## Homo sapiens NXPE4 NXPE family member 4

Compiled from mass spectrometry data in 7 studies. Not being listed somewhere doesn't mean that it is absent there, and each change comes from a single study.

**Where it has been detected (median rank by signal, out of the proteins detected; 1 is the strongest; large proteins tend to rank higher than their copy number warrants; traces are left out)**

* colon goblet cells: no. 1700 of 6800 (1 study)
* colon: no. 2000 of 3600 (2 studies, 1400 to 2700)
* monocytes (Homo sapiens with Zika virus): no. 1900 of 2800 (1 study)
* monocytes: no. 2000 of 2800 (1 study)
* transplanted colon organoids: no. 2700 of 4700 (1 study)
* colorectal tumor: no. 6000 of 10000 (1 study)

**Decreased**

* extracellular vesicles isolated from the interstitium of human colon tissue; colon tumour vs non-tumour mucosa: 3.7× (n=10)
* colon tissue from colorectal cancer patients; colorectal cancer tumor vs adjacent normal tissue: 1.7× (n=45)